== Tissue factor pathway inhibitor (TFPI), Homo sapiens ==

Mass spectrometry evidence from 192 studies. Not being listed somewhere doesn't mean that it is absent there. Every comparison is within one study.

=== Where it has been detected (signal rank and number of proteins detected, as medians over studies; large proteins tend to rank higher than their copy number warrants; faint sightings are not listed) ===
VL-17A cells — no. 820 of 6100 (1 study)
3D bone model — no. 750 of 3300 (1 study)
blood serum — no. 270 of 400 (1 study)
endothelial colony forming cells — no. 1200 of 8300 (1 study)
liver endothelial cells — no. 1300 of 8400 (1 study)
amniotic fluid — no. 680 of 1800 (1 study)
urine — no. 740 of 2000 (3 studies, 640 to 1600)
blood plasma — no. 530 of 960 (4 studies, 350 to 730)
internal thoracic artery endothelial cells — no. 1100 of 3000 (1 study)
NCI-H2030 cells — no. 1500 of 5600 (2 studies, 1100 to 1900)
placenta barrier model — no. 1700 of 7000 (1 study)
IMR-90 cells — no. 1900 of 7500 (1 study)
brain endothelial cells — no. 2000 of 8500 (1 study)
cerebrospinal fluid — no. 790 of 1200 (1 study)
aortic endothelial cells — no. 2100 of 8600 (1 study)
blood outgrowth endothelial cells — no. 2200 of 8300 (1 study)
kidney endothelial cells — no. 2300 of 8500 (1 study)
lung endothelial cells — no. 2400 of 8500 (1 study)
carotid atherosclerotic plaque — no. 1700 of 4400 (1 study)
placenta — no. 1100 of 1600 (1 study)
cardiac endothelial cells — no. 2500 of 8400 (1 study)
microglia — no. 2400 of 7200 (1 study)
coronary artery endothelial cells — no. 1800 of 3900 (2 studies, 1400 to 2300)
mesenchymal stem cells — no. 2500 of 6800 (1 study)
bronchoalveolar lavage fluid — no. 1400 of 2000 (1 study)
cardiac fibroblasts — no. 2000 of 3900 (1 study)
iPSC-derived cardioids — no. 2100 of 4600 (1 study)
HUVEC — no. 3000 of 8500 (3 studies, 1400 to 5400)
brain microvascular endothelial cells — no. 2400 of 5300 (1 study)
aortic valve — no. 2100 of 3800 (1 study)
lentoid bodies — no. 3200 of 8700 (1 study)
platelets — no. 2100 of 3500 (3 studies, 1900 to 2400)
HepG2 cells — no. 3000 of 6700 (17 studies, middle half 2400 to 3500)
ECRF24 cells — no. 2200 of 3300 (1 study)
MRC-5 cells — no. 2900 of 5900 (1 study)
C3A cells — no. 2300 of 3400 (1 study)
SNU-387 cells — no. 3200 of 6300 (2 studies, 2200 to 4100)
HT-29 cells — no. 3000 of 5200 (4 studies, 2100 to 5000)
HEL cells — no. 3000 of 5500 (1 study)
pancreatic cancer cell lines — no. 2400 of 3500 (1 study)
liver spheroids — no. 3200 of 5900 (1 study)
MRC-5 cells (Homo sapiens with Simian adenovirus Y25 with Severe acute respiratory syndrome coronavirus 2) — no. 3300 of 5900 (1 study)
lung tumor — no. 3600 of 6800 (2 studies, 2700 to 4500)
K562 cells — no. 3800 of 7700 (3 studies, 2000 to 4000)
dermal microvascular endothelial cells — no. 3600 of 6500 (1 study)
endothelial cells — no. 2900 of 4300 (1 study)
MDA-MB-231 cells — no. 3700 of 7100 (2 studies, 3400 to 4100)
LNCaP cells — no. 3500 of 6300 (1 study)
lung microvascular endothelial cells — no. 3000 of 4600 (1 study)
valve interstitial cells — no. 3900 of 7600 (1 study)
MIA PaCa-2 cells — no. 3700 of 6100 (4 studies, 2700 to 4200)
HFFF-TERT fibroblasts — no. 4000 of 6900 (2 studies, 3800 to 4100)
HFFF-TERT fibroblasts (Homo sapiens with Vaccinia virus) — no. 4000 of 6900 (2 studies, 4000 to 4100)
liver — no. 4200 of 7000 (3 studies, 3200 to 4400)
HFFF2 cells — no. 4100 of 6700 (1 study)
HFFF-TERT fibroblasts (Homo sapiens with human cytomegalovirus) — no. 4000 of 5800 (1 study)
granulosa cells — no. 4000 of 5700 (1 study)
PC-3 cells — no. 4200 of 6500 (2 studies, 2300 to 6100)
choroid plexus organoids — no. 4200 of 6300 (1 study)
A549-hACE2 cells — no. 4400 of 6700 (1 study)
mesangial cells — no. 4600 of 6800 (1 study)
cholangiocytes — no. 4800 of 7500 (1 study)
pancreatic tumor — no. 4900 of 7600 (1 study)
A549-hACE2 cells (Homo sapiens with Severe acute respiratory syndrome coronavirus 2) — no. 4600 of 6700 (1 study)
PANC-1 cells — no. 5200 of 8400 (1 study)
fibroblasts — no. 5000 of 7600 (1 study)
ovarian tumor — no. 5000 of 7300 (1 study)
Huh7 cells — no. 5200 of 7600 (3 studies, 4600 to 5400)
A549 cells (Homo sapiens with Influenza A virus) — no. 5600 of 8600 (1 study)
iPSC-derived cardiomyocytes — no. 6800 of 11000 (1 study)

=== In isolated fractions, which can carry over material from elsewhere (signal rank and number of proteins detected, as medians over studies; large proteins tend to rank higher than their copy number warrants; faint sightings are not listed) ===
K562 cells, SMA-resistant membranes — no. 30 of 710 (1 study)
UM-UC-3 cells, extracellular matrix — no. 45 of 650 (1 study)
H3255 cells, culture medium — no. 110 of 840 (1 study)
HCC4011 cells, culture medium — no. 110 of 850 (1 study)
ASC52telo cells, extracellular vesicles — no. 250 of 3700 (1 study)
H1975 cells, culture medium — no. 100 of 640 (1 study)
HepaRG cells, culture medium — no. 70 of 260 (1 study)
MIHA cells, extracellular vesicles — no. 190 of 1800 (1 study)
blood plasma, depleted of abundant proteins — no. 210 of 2200 (3 studies, 140 to 680)
MIA PaCa-2 cells, culture medium — no. 230 of 2500 (3 studies, 130 to 300)
K562 cells, extracellular vesicles — no. 160 of 1200 (1 study)
hTERT-RPE1 cells, culture medium — no. 110 of 540 (1 study)
J82 cells, extracellular matrix — no. 110 of 430 (1 study)
COLO 205 cells, culture medium — no. 240 of 2200 (1 study)
iPSC-derived cardiac fibroblast matrix, decellularized extracellular matrix — no. 390 of 5700 (1 study)
RKO cells, culture medium — no. 240 of 2200 (1 study)
pancreatic ductal adenocarcinoma cells, secretome — no. 300 of 3100 (1 study)
lung cancer cell lines, culture medium — no. 340 of 4100 (1 study)
iPSC-derived astrocytes, culture medium — no. 300 of 3100 (1 study)
iPSC-derived cardiomyocytes, culture medium — no. 220 of 1500 (1 study)
MDA-MB-231 cells, culture medium — no. 300 of 2700 (3 studies, 290 to 570)
HUVEC, culture medium — no. 330 of 3100 (1 study)
LNCaP cells, extracellular vesicles — no. 380 of 3800 (1 study)
A549 cells, culture medium — no. 340 of 2900 (2 studies, 320 to 360)
HCC4006 cells, culture medium — no. 190 of 850 (1 study)
blood vessel organoids, secretome — no. 150 of 510 (1 study)
pancreatic stellate cells, culture medium — no. 320 of 2100 (1 study)
WI-26 fibroblasts, culture medium — no. 320 of 2000 (1 study)
T24 cells, extracellular matrix — no. 220 of 880 (1 study)
AC16 cells, extracellular vesicles — no. 330 of 2000 (1 study)
brain microvascular endothelial cells, culture medium — no. 320 of 1700 (1 study)
Huh7 cells, culture medium — no. 310 of 1400 (1 study)
HepG2 cells, culture medium — no. 280 of 1100 (1 study)
cancer-associated fibroblasts, culture medium — no. 560 of 4100 (1 study)
SUIT-2 cells, culture medium — no. 390 of 1900 (1 study)
MIA PaCa-2 cells, cell surface — no. 350 of 1300 (1 study)
pancreatic cancer cell lines, culture medium — no. 520 of 2900 (2 studies, 510 to 530)
stem cells from human exfoliated deciduous teeth, culture medium — no. 460 of 2100 (1 study)
mesenchymal stromal cells, extracellular vesicles — no. 480 of 2200 (1 study)
AsPC-1 cells, culture medium — no. 390 of 1300 (1 study)
brain microvascular endothelial cells, extracellular vesicles — no. 580 of 2900 (1 study)
Caco-2 cells, culture medium — no. 510 of 2200 (1 study)
HS-5 cells, culture medium — no. 480 of 1900 (1 study)
K562 cells, mitochondria insoluble fraction — no. 590 of 2700 (1 study)
K562 cells, mitochondria soluble fraction — no. 550 of 2200 (1 study)
K562 cells, mitochondria — no. 670 of 3100 (1 study)
COLO 205 cells, extracellular vesicles — no. 550 of 2100 (1 study)
MDA-MB-231 cells, extracellular vesicles — no. 530 of 1900 (1 study)
PANC-1 cells, culture medium — no. 560 of 2000 (2 studies, 320 to 800)
HT-29 cells, culture medium — no. 590 of 2200 (1 study)
pancreatic cancer cell lines, cell surface — no. 770 of 3600 (1 study)
myotubes, culture medium — no. 650 of 2500 (1 study)
BxPC-3 cells, culture medium — no. 710 of 2600 (1 study)
colorectal cancer cell lines, culture medium — no. 1000 of 4100 (1 study)
colorectal cancer organoids, culture medium — no. 1000 of 3700 (1 study)
iPSC-derived astrocytes, extracellular vesicles — no. 1100 of 3600 (1 study)

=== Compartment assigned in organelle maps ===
plasma membrane — SGBS preadipocytes, A549 cells

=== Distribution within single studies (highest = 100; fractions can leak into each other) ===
pleura cancer cell lines 100, urinary tract cancer cells 80, prostate cancer cell lines 75, autonomic ganglia cancer cell lines 72, down to endometrium cancer cell lines 6
CCRF-CEM cells 100, PEER cells 38, BE-13 cells 36, PF-382 cells 33, down to KOPN-8 cells 2
HepG2 cells 100, PLC/PRF/5 cells 92, HLE cells 72, SNU-387 cells 60, down to Hep3B cells 10
lung cancer cell lines culture medium 100, cancer-associated fibroblasts culture medium 87, pancreatic cancer cell lines culture medium 70, colorectal cancer cell lines culture medium 45
MIA PaCa-2 cells 100, AsPC-1 cells 24, HPAC cells 22, Panc 10.05 cells 13, down to SW1990 cells 1
K562 cells 100, MOLM-16 cells 14, NOMO-1 cells 9
fractions of MDA-MB-231 cells: small extracellular vesicles 100, large extracellular vesicles 92, motile vesicles 50, blebbisomes 21

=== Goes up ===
dexamethasone (1 µM, 48 h) vs untreated — human A549 lung adenocarcinoma cells — 2-fold (n=4)
doxycycline-induced EWSR1-FLI1 knockdown vs untreated — human A673 Ewing sarcoma cells with doxycycline-inducible EWSR1-FLI1 shRNA — 4.1-fold (n=3)
COVID-19 patients vs healthy controls — high-abundance-protein-depleted serum from adult humans — 1.4-fold (n=7)
3D culture vs 2D culture — human C3A hepatocellular carcinoma cells — 3.3-fold (n=3)
ancestral SARS-CoV-2 (7 days) vs UV-inactivated ancestral virus — human Calu-3 lung adenocarcinoma cells — 1.6-fold (n=3)
ancestral SARS-CoV-2 (7 days) vs not infected — human Calu-3 lung adenocarcinoma cells — 1.5-fold (n=3)
alpha variant SARS-CoV-2 (7 days) vs not infected — human Calu-3 lung adenocarcinoma cells — 1.9-fold (n=3)
cortical organoids (IDMA medium) vs undifferentiated iPSCs — 10-week cortical organoids differentiated from human induced pluripotent stem cells vs human induced pluripotent stem cells (UCLiOO017-A-1 line) — quantified only in IDMA organoid (n=3)
embryoid bodies vs iPSCs — embryoid bodies differentiated from human hi12 iPSCs vs human hi12 induced pluripotent stem cells — 16-fold (n=3)
embryoid body differentiation vs undifferentiated stem cells — embryoid bodies differentiated from human H9 embryonic stem cells vs human H9 embryonic stem cells — 2.3-fold (n=3)
embryoid body differentiation vs undifferentiated stem cells — embryoid bodies differentiated from human HS980 embryonic stem cells vs human HS980 embryonic stem cells — 2.4-fold (n=3)
10 µM tebufenpyrad vs DMSO, 24 h — differentiated human HepaRG liver cells — 1.7-fold (n=3)
simvastatin (25 µM, 48 h) vs vehicle control — human HepG2 cells — quantified only in simvastatin (n=3, technical repeats)
Torin2 (24 h) vs DMSO — human HMC3 microglial cells — 1.9-fold (n=3)
CD44 siRNA knockdown vs control — human Hs578T breast cancer cells — 1.4-fold (n=3)
25 µM mitragynine (24 h) vs DMSO vehicle — human HT-29 colorectal adenocarcinoma cells — 1.9-fold (n=5)
50 µM mitragynine (24 h) vs DMSO vehicle — human HT-29 colorectal adenocarcinoma cells — 3.1-fold (n=5)
6 h (S phase) vs 0 h after release from palbociclib arrest — human hTERT-RPE-1 cells synchronised with palbociclib — 1.4-fold (n=2)
10 h (G2) vs 0 h after release from palbociclib arrest — human hTERT-RPE-1 cells synchronised with palbociclib — 1.4-fold (n=2)
replicative senescent vs proliferative — NP-40-insoluble fraction of human IMR90 lung fibroblasts — 2-fold (n=4)
Inflachromene (5 days) vs untreated — proliferative early-passage human IMR90 lung fibroblasts — 2.1-fold (n=3)
induced hepatocytes vs iPSCs, both control — induced hepatocytes differentiated from human iPSCs in culture vs human induced pluripotent stem cells — quantified only in iHep control (n=5)
day 14 of neuronal induction vs undifferentiated iPSCs — human iPSC-derived cells carrying doxycycline-inducible NGN2, cultured feeder-free — 2-fold (n=3)
day 11 of differentiation vs day 0 iPSCs — human Ff-I01 iPSCs differentiated into hepatocyte-like cells in 2D culture — 3.7-fold (n=3)
day 13 of differentiation vs day 0 iPSCs — human Ff-I01 iPSCs differentiated into hepatocyte-like cells in 2D culture — 15-fold (n=3)
day 17 of differentiation vs day 0 iPSCs — human Ff-I01 iPSCs differentiated into hepatocyte-like cells in 2D culture — 26-fold (n=2)
day 21 of differentiation vs day 0 iPSCs — human Ff-I01 iPSCs differentiated into hepatocyte-like cells in 2D culture — 13-fold (n=3)
CDS2 knockout vs control sgRNA — human K562 leukemia cells — 3.2-fold (n=4)
ATP6V1E1 knockdown vs non-targeting control — lysosomes isolated by Lyso-IP from human K562 CRISPRi cells (total lysosomal extract) — 3.7-fold (n=3)
imatinib-resistant ImR vs parental K562, both drug-free — human K562 chronic myeloid leukemia cells and their imatinib-resistant derivative ImR — 3-fold (n=4)
hepatocellular carcinoma tumor vs adjacent non-tumor tissue — liver tissue from patients with hepatocellular carcinoma — 2.4-fold (n=124)
A-83-01 vs no inhibitor, both with TGFb — human LX2 hepatic stellate cells — 1.8-fold (n=3)
long-term estrogen-deprived (LTED) cells in their own estrogen-free medium vs parental cells in normal medium — human MCF7 breast cancer cells — 4.2-fold (n=3)
tamoxifen-resistant (TAMR) cells with 4-hydroxytamoxifen vs parental cells in normal medium — human MCF7 breast cancer cells — 2.3-fold (n=3)
long-term estrogen deprivation vs parental regular medium — human MCF7 breast cancer cells — 6.4-fold (n=3)
palbociclib (7 days) vs DMSO, in serum-containing medium — human MDA-MB-231 breast cancer cells — 2.1-fold (n=2)
palbociclib (7 days) vs DMSO, serum-free medium for the last 24 h — human MDA-MB-231 breast cancer cells — 1.5-fold (n=3)
IFN-γ (48 h) vs no IFN-γ, both with PTP4A1 siRNA — human NCI-H1944 lung adenocarcinoma cells — 1.4-fold (n=3)
PRLX-93936 (500 nM, 10 h) vs DMSO — human PANC-1 pancreatic cancer cells — 2-fold (n=3)
JWJ-01-306 (5 days) vs DMSO — human pancreatic ductal adenocarcinoma cells — 2.1-fold (n=3)
PC3 prostate cancer cells vs benign RWPE-1 cells, both in MEM — human PC3 prostate cancer cells vs human RWPE-1 benign prostate epithelial cells — quantified only in PC3 (n=3)
IL-1β priming vs unprimed — conditioned medium of placenta-derived mesenchymal stromal cells from human donors — 2-fold (n=3)
STAU1 knockdown vs control — human RD embryonal rhabdomyosarcoma cells — 1.8-fold (n=3)
doxycycline-induced EWSR1-FLI1 knockdown vs untreated — human RD-ES Ewing sarcoma cells with doxycycline-inducible EWSR1-FLI1 shRNA — 3-fold (n=3)
10 µM TBBPA vs DMSO (8 days) — in vitro differentiated human SGBS adipocytes — 1.6-fold (n=4)
3D culture vs 2D culture — human SK-HEP-1 hepatocellular carcinoma cells — 5.3-fold (n=4)
recipients 4 weeks after transplantation vs donors before transplantation — urine of people in living kidney transplantation — 2.5-fold (n=23)
recipients 1 year after transplantation vs donors before transplantation — urine of people in living kidney transplantation — 2.6-fold (n=4)

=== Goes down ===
bleomycin (60 ug/mL, 72 h) vs DMSO control — human A549 lung adenocarcinoma cells — 1.5-fold (n=5)
influenza A virus infection (18 h) vs mock — human A549 cells — 2.2-fold (n=3)
HSL siRNA knockdown vs control GFP siRNA — conditioned medium of human adipocytes differentiated in culture from adipose-derived stem cells — 1.5-fold (n=8)
adrenocortical tumour vs normal adrenal tissue — adrenal gland tissue from children — 1.8-fold (n=32)
50 µM morphine (24 h) vs untreated — primary human brain microvascular endothelial cells grown in culture — 1.8-fold (n=3)
50 µM morphine (24 h) vs untreated — extracellular vesicles released by primary human brain microvascular endothelial cells grown in culture — 2.3-fold (n=3)
SARS-CoV-2 infection (24 h) vs mock — human Calu-3 cells — 2-fold (n=3)
Torin vs DMSO — cultured human cells (FamC set) — 1.4-fold (n=4)
Torin plus CK2 inhibitor vs Torin alone — cultured human cells (FamC set) — 1.5-fold (n=4)
100 µM vemurafenib vs DMSO control (1 h) — cultured human dermal microvascular endothelial cells from foreskin — 1.5-fold (n=3)
5 µM tebufenpyrad (24 h) vs DMSO solvent control — culture medium of differentiated human HepaRG cells — 2.1-fold (n=3)
10 µM tebufenpyrad (24 h) vs DMSO solvent control — culture medium of differentiated human HepaRG cells — 5.5-fold (n=3)
10 µM tebufenpyrad vs DMSO solvent control, 4 h — culture medium of differentiated human HepaRG cells — 1.7-fold (n=3)
10 µM tebufenpyrad vs DMSO solvent control, 8 h — culture medium of differentiated human HepaRG cells — 2.2-fold (n=3)
10 µM tebufenpyrad vs DMSO solvent control, 24 h — culture medium of differentiated human HepaRG cells — 3.6-fold (n=3)
diclofenac plus interleukin-6 vs interleukin-6 alone — human HepG2 hepatoma cells — 1.7-fold (n=3)
diclofenac vs DMSO vehicle — human HepG2 hepatoma cells — 1.6-fold (n=3)
vaccinia virus infection (18 h) vs mock — human HFFF-TERT fibroblasts, cell-surface glycoprotein enrichment — 1.5-fold (n=2)
MERS-CoV infection (24 h) vs mock — human Huh7 hepatoma cells — 1.4-fold (n=3)
5 uM alpha-amanitin (24 h) vs DMSO control — secretome (conditioned medium) of human Huh-7 cells — 2.1-fold (n=2)
iPSC 201B7 vs parental dermal fibroblasts — human induced pluripotent stem cells 201B7 vs human dermal fibroblasts HDF1388 in culture — quantified only in Fibroblasts (n=3)
passage 0 vs day 17 of differentiation — human induced pluripotent stem cells differentiated into keratinocytes in culture — 5.6-fold (n=5)
erdafitinib-resistant vs parental — human JMSU1 bladder cancer cells — 3.3-fold (n=3)
TGF-β1 (48 h) vs untreated — culture medium of human kidney PDGFRβ+ mesenchymal cells — 1.4-fold (n=3)
TGF-β1 (72 h) vs untreated — culture medium of human kidney PDGFRβ+ mesenchymal cells — 1.5-fold (n=3)
TGF-β1 (96 h) vs untreated — culture medium of human kidney PDGFRβ+ mesenchymal cells — 1.9-fold (n=3)
differentiation day 2 (48 h) vs proliferating myoblasts (day -1) — immortalized human KM155C25 skeletal muscle satellite cells — 1.9-fold (n=3)
differentiation day 3 (72 h) vs proliferating myoblasts (day -1) — immortalized human KM155C25 skeletal muscle satellite cells — 2.3-fold (n=3)
differentiation day 4 (96 h) vs proliferating myoblasts (day -1) — immortalized human KM155C25 skeletal muscle satellite cells — 2.4-fold (n=3)
compound T (48 h) vs DMSO — human LNCaP cells — 2.6-fold (n=3)
squamous cell carcinoma vs adenocarcinoma — early-stage non-small cell lung cancer tumours — 1.6-fold (n=32)
large cell neuroendocrine carcinoma vs adenocarcinoma — early-stage non-small cell lung cancer tumours — 1.7-fold (n=10)
TGF-β1 vs untreated — conditioned medium of human LX-2 hepatic stellate cell line — 1.8-fold (n=4)
sotorasib (3 days) vs DMSO — human pancreatic ductal adenocarcinoma cells — 1.5-fold (n=3)
10 µM TBBPS vs DMSO (4 days) — in vitro differentiated human SGBS adipocytes — quantified only in DMSO 4 days (n=4)
10 µM TBBPS vs DMSO (8 days) — in vitro differentiated human SGBS adipocytes — 2.3-fold (n=4)
10 µM TCBPS vs DMSO (8 days) — in vitro differentiated human SGBS adipocytes — 2.4-fold (n=4)
BAP1 overexpression vs control — trophoblast organoids derived from human trophoblast stem cells — 1.6-fold (n=3)
laminar shear stress vs static — human umbilical vein endothelial cells (HUVEC) cultured under flow or static conditions — 2.1-fold (n=4)
laminar vs oscillatory shear stress — human umbilical vein endothelial cells (HUVEC) cultured under flow or static conditions — 1.7-fold (n=4)

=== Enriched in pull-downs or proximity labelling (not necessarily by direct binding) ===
anti-PD-L1 proximity biotinylation pull-down vs IgG1 isotype control — streptavidin pull-downs of surface proximity-biotinylated proteins from human BLM melanoma cells — 3.2-fold (n=3)
surface-biotinylated capture vs control capture, normoxia — streptavidin pull-downs from human U87MG glioma cells — 4.4-fold (n=3)
endocytosed biotinylated capture vs control capture, normoxia — streptavidin pull-downs from human U87MG glioma cells — 2.7-fold (n=3)
endocytosed biotinylated capture vs control capture, hypoxia — streptavidin pull-downs from human U87MG glioma cells — 3.2-fold (n=3)
Myc-PKC alpha wild-type pull-down vs empty vector pull-down — anti-Myc pull-downs from human U87MG glioblastoma cells transfected with Myc-tagged PKC alpha constructs — 2.7-fold (n=3)
Myc-PKC alpha D463H pull-down vs empty vector pull-down — anti-Myc pull-downs from human U87MG glioblastoma cells transfected with Myc-tagged PKC alpha constructs — 2.2-fold (n=3)

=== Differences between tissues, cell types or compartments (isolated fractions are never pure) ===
CAF secretome vs colorectal cancer cell secretome — Homo sapiens culture medium — 2-fold higher (n=9)
P1 subpopulation vs unfractionated bulk sEVs — Homo sapiens cardiac progenitor cells extracellular vesicles — 1.7-fold higher (n=4)
HepG2 cells vs PH5CH hepatocytes — Homo sapiens — 6.6-fold higher (n=3)
HLE cells vs PH5CH hepatocytes — Homo sapiens — 4.8-fold higher (n=3)
HT-29 cells vs iPSCs — Homo sapiens — 41-fold higher (n=3)
MoVes vs small EVs — extracellular vesicles from human MDA-MB-231 breast cancer cells — 1.8-fold lower (n=3)